POPDC1 – Popeye domain-containing protein 1 in Homo sapiens

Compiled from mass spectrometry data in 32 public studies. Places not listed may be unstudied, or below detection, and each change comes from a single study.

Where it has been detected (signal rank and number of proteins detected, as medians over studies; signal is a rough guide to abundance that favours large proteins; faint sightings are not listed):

iPSC-derived cardioids: rank 720 of 4600 (1 study)
interventricular septum: rank 840 of 5400 (1 study)
iPSC-derived cardiomyocytes: rank 660 of 3300 (5 studies, 570 to 960)
cardiac organoids: rank 840 of 5200 (2 studies, 810 to 870)
left ventricle: rank 1300 of 5000 (5 studies, 940 to 2100)
right ventricle myocardium: rank 980 of 2600 (1 study)
heart: rank 1300 of 4200 (3 studies, 1000 to 1500)
stem cell-derived cardiomyocyte aggregates: rank 1300 of 4000 (1 study)
myocardium: rank 1300 of 2800 (1 study)
right atrial appendage: rank 1600 of 3900 (1 study)
left ventricle myocardium: rank 1300 of 2700 (2 studies, 860 to 1700)
heart left ventricle: rank 1700 of 2800 (4 studies, 990 to 2700)
left atrial appendage: rank 1500 of 2200 (1 study)
cardiac microtissue: rank 1900 of 3300 (1 study)
right atrium: rank 2600 of 5200 (2 studies)
left atrium: rank 2700 of 5300 (1 study)

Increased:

day 60 vs day 5 of maturation, wild type [human iPSC-derived cardiomyocytes]: 220x (n=3)
day 60 vs day 5 of maturation, cTnC D65A mutant [human iPSC-derived cardiomyocytes]: 83x (n=3)
RMC-7977 (168 h) vs DMSO [human PANC-1 pancreatic cancer cells]: 2.9x (n=3)

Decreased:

HFrEF with right ventricular dysfunction vs non-failing donor hearts [left ventricular myocardium of human hearts]: 1.6x (n=10)

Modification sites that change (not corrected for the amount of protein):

K122 ubiquitylation (GlyGly on lysine) (Q8NE79): atrial fibrillation vs sinus rhythm [left atrial appendage tissue of patients undergoing cardiac valve surgery]: 2.3x higher (n=3)
K255 ubiquitylation (GlyGly on lysine) (Q8NE79): atrial fibrillation vs sinus rhythm [left atrial appendage tissue of patients undergoing cardiac valve surgery]: 1.7x higher (n=3)